Title: tsi3 (Immune protein Tsi3) in Pseudomonas aeruginosa [Q9HYC4]

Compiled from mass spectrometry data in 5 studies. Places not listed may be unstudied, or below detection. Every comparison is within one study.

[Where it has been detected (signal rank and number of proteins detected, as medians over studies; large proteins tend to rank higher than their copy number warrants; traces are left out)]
  cultured cells  no. 2100 of 3800 (4 studies, 1800 to 2600)
  cultured cells (Pseudomonas aeruginosa with Pseudomonas phage phiKZ)  no. 2100 of 3300 (1 study)

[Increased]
  carbenicillin (4 h) vs untreated 4 h control, in Pseudomonas aeruginosa clinical isolate LESB58 grown in cation-adjusted Mueller-Hinton broth: 3.9-fold (n=4)